## Human colorectal adenocarcinoma versus matched benign colonic mucosa (1 to 210 of 632)

Surgically resected colorectal adenocarcinomas were compared with benign colonic mucosa taken from the same patients, using label-free proteomics of whole-tissue lysates. The aim was to find proteins over- or under-represented in tumors that could serve as biomarkers. Serpin B5 (maspin), a serpin family member, was selected from this comparison for follow-up.

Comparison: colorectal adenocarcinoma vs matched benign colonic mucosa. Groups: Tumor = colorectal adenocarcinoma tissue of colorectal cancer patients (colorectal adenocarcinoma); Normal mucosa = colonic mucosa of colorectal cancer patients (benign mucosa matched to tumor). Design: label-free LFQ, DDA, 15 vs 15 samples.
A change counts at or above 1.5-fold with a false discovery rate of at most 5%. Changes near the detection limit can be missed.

Of 3363 proteins tested, 275 were higher and 357 lower in “Tumor” than in “Normal mucosa”.

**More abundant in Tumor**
gene name	protein	fold	replicates agreeing
MPO	Myeloperoxidase	39-fold	10/11
S100A8	Protein S100-A8	35-fold	14/14
LCN2	Neutrophil gelatinase-associated lipocalin	21-fold	11/11
ELANE	Neutrophil elastase	20-fold	8/8
PRTN3	Myeloblastin	17-fold	12/12
NNMT	Nicotinamide N-methyltransferase	16-fold	12/13
SERPINB5	Serpin B5	15-fold	7/7
AZU1	Azurocidin	15-fold	6/7
ITGAM	Integrin alpha-M	15-fold	7/7
DEFA3/DEFA1	Neutrophil defensin 3	14-fold	14/15
S100A9	Protein S100-A9	13-fold	14/14
LTF	Lactotransferrin	11-fold	13/14
HK3	Hexokinase-3	9.7-fold	3/3
COL12A1	Collagen alpha-1(XII) chain	9.4-fold	14/15
MNDA	Myeloid cell nuclear differentiation antigen	6.7-fold	9/10
MMP9	Matrix metalloproteinase-9	6.6-fold	6/6
HEATR1	HEAT repeat-containing protein 1	6-fold	5/5
ALDH1A3	Retinaldehyde dehydrogenase 3	6-fold	6/6
MMP2	72 kDa type IV collagenase	5.9-fold	4/4
S100A12	Protein S100-A12	5.9-fold	8/9
FKBP10	Peptidyl-prolyl cis-trans isomerase FKBP10	5.9-fold	8/8
AEBP1	Adipocyte enhancer-binding protein 1	5.4-fold	12/14
LYZ	Lysozyme C	4.9-fold	14/15
ITGB2	Integrin beta	4.8-fold	10/10
S100P	Protein S100-P	4.6-fold	11/12
PYCR1	Pyrroline-5-carboxylate reductase 1, mitochondrial	4.5-fold	10/10
THBS1	Thrombospondin-1	4.3-fold	11/12
DIS3	Exosome complex exonuclease RRP44	4.1-fold	6/6
MIPEP	Mitochondrial intermediate peptidase	4-fold	4/4
DDX21	Nucleolar RNA helicase 2	4-fold	7/9
RSL1D1	Ribosomal L1 domain-containing protein 1	3.9-fold	4/4
ACSL4	Long-chain-fatty-acid--CoA ligase 4	3.9-fold	6/7
XPOT	Exportin-T	3.7-fold	3/3
ALOX5AP	Arachidonate 5-lipoxygenase-activating protein	3.6-fold	8/9
CEACAM5	Cell adhesion molecule CEACAM5	3.6-fold	11/11
MYBBP1A	Myb-binding protein 1A	3.5-fold	9/9
MYH10	Myosin-10	3.4-fold	12/15
MCM3	DNA replication licensing factor MCM3	3.4-fold	8/9
PSAT1	Phosphoserine aminotransferase	3.2-fold	5/6
IPO4	Importin-4	3.2-fold	6/7
LMCD1	LIM and cysteine-rich domains protein 1	3.2-fold	10/11
FKBP9	Peptidyl-prolyl cis-trans isomerase FKBP9	3.2-fold	11/11
P4HA1	Prolyl 4-hydroxylase subunit alpha-1	3.2-fold	7/8
WDR43	WD repeat-containing protein 43	3.1-fold	4/5
NAMPT	Nicotinamide phosphoribosyltransferase	3.1-fold	14/15
SLC3A2	Amino acid transporter heavy chain SLC3A2	3.1-fold	9/11
SRPK1	SRSF protein kinase 1	3-fold	8/8
TNC		3-fold	11/15
CNN2	Calponin-2	3-fold	15/15
DDX18	ATP-dependent RNA helicase DDX18	2.9-fold	7/7
HSPH1	Heat shock protein 105 kDa	2.9-fold	13/15
PLOD3	Multifunctional procollagen lysine hydroxylase and glycosyltransferase LH3	2.9-fold	12/13
LAMB3	Laminin subunit beta-3	2.8-fold	4/4
FBLL1	RNA 2'-O-methyltransferase FBLL1	2.8-fold	5/5
MCM2	DNA replication licensing factor MCM2	2.8-fold	9/10
SERPINH1	Serpin H1	2.8-fold	14/15
FHL3	Four and a half LIM domains protein 3	2.7-fold	11/13
CAD	Multifunctional protein CAD	2.6-fold	13/13
BOP1	Ribosome biogenesis protein BOP1	2.6-fold	5/5
IGF2R	Cation-independent mannose-6-phosphate receptor	2.6-fold	10/13
TYMP	Thymidine phosphorylase	2.6-fold	12/15
WDR12	Ribosome biogenesis protein WDR12	2.5-fold	4/4
FASN	Fatty acid synthase	2.5-fold	13/15
ERO1A	ERO1-like protein alpha	2.5-fold	13/13
CUL4A	Cullin-4A	2.5-fold	14/14
GNPAT	Dihydroxyacetone phosphate acyltransferase	2.5-fold	5/5
TOMM34	Mitochondrial import receptor subunit TOM34	2.5-fold	3/3
CDK1	Cyclin-dependent kinase 1	2.5-fold	6/8
NUP205	Nuclear pore complex protein Nup205	2.5-fold	12/14
TAP2	Antigen peptide transporter 2	2.4-fold	7/10
DDX5	Probable ATP-dependent RNA helicase DDX5	2.4-fold	12/14
A8K6Q8	Transferrin receptor protein 1	2.4-fold	11/12
THY1	Thy-1 membrane glycoprotein	2.4-fold	13/15
BID	BH3-interacting domain death agonist	2.3-fold	12/13
PRPF8	Pre-mRNA-processing-splicing factor 8	2.3-fold	14/15
MCM6	DNA replication licensing factor MCM6	2.3-fold	8/10
HMGB3	High mobility group protein B3	2.3-fold	8/9
KCNAB2	Voltage-gated potassium channel subunit beta-2	2.3-fold	3/3
NUP155	Nuclear pore complex protein Nup155	2.3-fold	10/12
PRMT1	Protein arginine N-methyltransferase 1	2.3-fold	13/14
OCIAD2	OCIA domain-containing protein 2	2.2-fold	8/10
NAT10	RNA cytidine acetyltransferase	2.2-fold	6/8
LCP1	Plastin-2	2.2-fold	13/15
SNRPD1	Small nuclear ribonucleoprotein Sm D1	2.2-fold	12/13
SHMT2	Serine hydroxymethyltransferase, mitochondrial	2.2-fold	10/11
GCN1	Stalled ribosome sensor GCN1	2.2-fold	14/15
PYCR2	Pyrroline-5-carboxylate reductase 2	2.2-fold	10/10
XRN2	5'-3' exoribonuclease 2	2.2-fold	12/13
PML	Protein PML	2.2-fold	12/14
TRAP1	Heat shock protein 75 kDa, mitochondrial	2.1-fold	14/15
CTPS2	CTP synthase 2	2.1-fold	6/7
MAP2K3	Dual specificity mitogen-activated protein kinase kinase 3	2.1-fold	7/7
NAA15	N-alpha-acetyltransferase 15, NatA auxiliary subunit	2.1-fold	13/15
SEC61A1	Protein transport protein Sec61 subunit alpha isoform 1	2.1-fold	13/14
RECQL	ATP-dependent DNA helicase Q1	2.1-fold	12/14
EBNA1BP2	Probable rRNA-processing protein EBP2	2.1-fold	6/6
COL1A1	Collagen alpha-1(I) chain	2.1-fold	13/15
SUPT16H	FACT complex subunit SPT16	2.1-fold	10/12
ATAD3A/ATAD3B	ATPase family AAA domain-containing protein 3A	2.1-fold	10/10
SERPINB9	Serpin B9	2.1-fold	11/15
CTNNBL1	Beta-catenin-like protein 1	2.1-fold	3/3
BZW2	eIF5-mimic protein 1	2-fold	12/14
NOLC1	Nucleolar and coiled-body phosphoprotein 1	2-fold	10/11
U2AF2	Splicing factor U2AF 65 kDa subunit	2-fold	15/15

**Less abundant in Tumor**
gene name	protein	fold	replicates agreeing
HSD11B2	11-beta-hydroxysteroid dehydrogenase type 2	16-fold	8/8
FABP4	Fatty acid-binding protein, adipocyte	9.7-fold	9/10
HPGD	15-hydroxyprostaglandin dehydrogenase [NAD(+)]	8.8-fold	6/6
OGN	Mimecan	8.5-fold	14/14
TNXB	Tenascin XB	8.4-fold	13/14
AKR1B10	Aldo-keto reductase family 1 member B10	8.2-fold	10/11
ADH1B	All-trans-retinol dehydrogenase [NAD(+)] ADH1B	7.2-fold	13/13
DCN	Decorin	7.1-fold	15/15
SULT1B1	Sulfotransferase 1B1	6.6-fold	8/10
SCGN	Secretagogin	6.6-fold	4/4
SPTA1	Spectrin alpha chain, erythrocytic 1	5.8-fold	11/13
CKB	Creatine kinase B-type	5.7-fold	14/15
FUCA1	Tissue alpha-L-fucosidase	5.6-fold	12/13
NMES1	Normal mucosa of esophagus-specific gene 1 protein	5.6-fold	10/11
EML1	Echinoderm microtubule-associated protein-like 1	5.5-fold	12/13
TPPP3	Tubulin polymerization-promoting protein family member 3	5.3-fold	13/13
CA2	Carbonic anhydrase 2	5.2-fold	12/15
DHRS9	Dehydrogenase/reductase SDR family member 9	5.2-fold	4/4
PPP1R14A	Protein phosphatase 1 regulatory subunit 14A	5.1-fold	9/10
PLIN4	Perilipin-4	5.1-fold	7/8
SELENBP1	Methanethiol oxidase	5-fold	15/15
MAOB	Amine oxidase [flavin-containing] B	5-fold	11/13
S100B	Protein S100-B	4.8-fold	9/9
GPA33	Cell surface A33 antigen	4.7-fold	10/11
HSPB6	Heat shock protein beta-6	4.6-fold	14/15
CA1	Carbonic anhydrase 1	4.5-fold	14/15
GCG	Pro-glucagon	4.4-fold	2/2
DOP1B	Protein DOP1B	4.3-fold	7/9
DPT	Dermatopontin	4.2-fold	13/13
RPL35	Large ribosomal subunit protein uL29	4.1-fold	5/5
CHGA	Chromogranin-A	4.1-fold	4/4
PRELP	Prolargin	4.1-fold	13/14
PADI2	Protein-arginine deiminase type-2	4-fold	9/11
ABI3BP	Target of Nesh-SH3	4-fold	4/4
JCHAIN	Immunoglobulin J chain	3.9-fold	10/11
COL14A1	Collagen alpha-1(XIV) chain	3.9-fold	13/15
DES	Desmin	3.8-fold	11/15
NDRG2	Protein NDRG2	3.8-fold	13/14
FHL1	Four and a half LIM domains protein 1	3.8-fold	15/15
MYO1A	Unconventional myosin-Ia	3.8-fold	7/9
LUM	Lumican	3.6-fold	15/15
SORBS2	Sorbin and SH3 domain-containing protein 2	3.6-fold	11/13
FABP1	Fatty acid-binding protein, liver	3.6-fold	11/15
ENTPD5	Nucleoside diphosphate phosphatase ENTPD5	3.5-fold	6/7
ASPN	Asporin	3.5-fold	12/14
SOD3	Extracellular superoxide dismutase [Cu-Zn]	3.5-fold	13/14
CAVIN2	Caveolae-associated protein 2	3.4-fold	11/12
PAPSS2	Bifunctional 3'-phosphoadenosine 5'-phosphosulfate synthase 2	3.4-fold	10/11
AOC3	Amine oxidase [copper-containing] 3	3.4-fold	13/15
DHRS11	Dehydrogenase/reductase SDR family member 11	3.4-fold	5/6
CAV1	Caveolin-1	3.3-fold	14/15
B4E2F9	cDNA FLJ57038, highly similar to Filamin-A	3.3-fold	7/7
SULT1A1	Sulfotransferase 1A1	3.3-fold	9/9
ZZEF1	Zinc finger ZZ-type and EF-hand domain-containing protein 1	3.2-fold	7/8
MAOA	Amine oxidase [flavin-containing] A	3.2-fold	13/15
SIAE	Sialate O-acetylesterase	3.2-fold	10/11
PCCB	Propionyl-CoA carboxylase beta chain, mitochondrial	3.2-fold	13/15
PCCA	Propionyl-CoA carboxylase alpha chain, mitochondrial	3.2-fold	12/15
EPHX2	Bifunctional epoxide hydrolase 2	3.1-fold	13/14
GSTM2	Glutathione S-transferase Mu 2	3.1-fold	12/12
CES2	Cocaine esterase	3.1-fold	10/12
CRYAB	Alpha-crystallin B chain	3.1-fold	14/15
CAP2	Adenylyl cyclase-associated protein 2	3.1-fold	8/10
PLD3	5'-3' exonuclease PLD3	3-fold	8/9
MYH11	Myosin-11	3-fold	13/15
B4E1B2	Serotransferrin	3-fold	14/15
CELA3A	Chymotrypsin-like elastase family member 3A	3-fold	6/7
OLFML1	Olfactomedin-like protein 1	3-fold	9/9
VIP	VIP peptides	2.9-fold	5/5
PRKAR2B	cAMP-dependent protein kinase type II-beta regulatory subunit	2.9-fold	12/13
IGHA2	Immunoglobulin heavy constant alpha 2 (A2m marker)	2.9-fold	12/15
ANK1	Ankyrin-1	2.9-fold	11/12
CFD	Complement factor D	2.9-fold	11/12
CALB2	Calretinin	2.9-fold	6/7
CGN	Cingulin	2.9-fold	9/9
ACSF2	Medium-chain acyl-CoA ligase ACSF2, mitochondrial	2.9-fold	7/10
RETSAT	All-trans-retinol 13,14-reductase	2.9-fold	11/11
SLMAP	Sarcolemmal membrane-associated protein	2.9-fold	11/14
CAVIN3	Caveolae-associated protein 3	2.8-fold	14/15
CAVIN1	Caveolae-associated protein 1	2.8-fold	15/15
PGM5	Phosphoglucomutase-like protein 5	2.8-fold	12/14
AKR1C3	Aldo-keto reductase family 1 member C3	2.7-fold	11/15
FLNC	Filamin-C	2.7-fold	11/15
UCHL1	Ubiquitin carboxyl-terminal hydrolase isozyme L1	2.7-fold	13/13
LAMB2	Laminin subunit beta-2	2.7-fold	12/14
IGHV5-51	Immunoglobulin heavy variable 5-51	2.7-fold	5/5
PLCD1	1-phosphatidylinositol 4,5-bisphosphate phosphodiesterase delta-1	2.7-fold	6/6
ST14	Suppressor of tumorigenicity 14 protein	2.7-fold	10/11
ATP5IF1	ATPase inhibitor, mitochondrial	2.6-fold	4/4
EHD2	EH domain-containing protein 2	2.6-fold	14/15
PRPH	Peripherin	2.6-fold	10/11
GATC	Glutamyl-tRNA(Gln) amidotransferase subunit C, mitochondrial	2.6-fold	8/8
APOA4	Apolipoprotein A-IV	2.6-fold	15/15
EHHADH	Peroxisomal bifunctional enzyme	2.6-fold	5/7
FLJ20699		2.6-fold	9/12
ARSA	Arylsulfatase A	2.5-fold	7/7
EPB41L3	Band 4.1-like protein 3	2.5-fold	14/14
HMOX1	Heme oxygenase 1	2.5-fold	8/9
ADIRF	Adipogenesis regulatory factor	2.5-fold	7/8
APOBR	Apolipoprotein B receptor	2.5-fold	8/11
GSTM1	Glutathione S-transferase Mu 1	2.5-fold	9/11
SLC4A1	Band 3 anion transport protein	2.5-fold	12/15
CFL2	Cofilin-2	2.5-fold	12/13
PDCD4	Programmed cell death protein 4	2.4-fold	12/15
HADH	Hydroxyacyl-coenzyme A dehydrogenase, mitochondrial	2.4-fold	13/15

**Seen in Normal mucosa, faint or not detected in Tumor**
gene name	protein name	replicates detected
SCG2	Secretogranin-2	12/15

Many of the proteins higher in tumors are neutrophil granule and myeloid proteins (myeloperoxidase, neutrophil elastase, proteinase 3, azurocidin, lactotransferrin, S100A8/A9/A12), which points to inflammatory infiltration rather than tumor-cell expression. Matrix remodelling proteins such as MMP2, MMP9, collagen XII and thrombospondin-1 are also higher, along with serpin B5 and NNMT. Markers of differentiated colonocytes (carbonic anhydrases 1 and 2, HSD11B2, GPA33) and enteroendocrine cells (pro-glucagon, secretagogin) are lower, as are adipocyte proteins (FABP4, perilipin-4), so part of the difference reflects changes in tissue composition.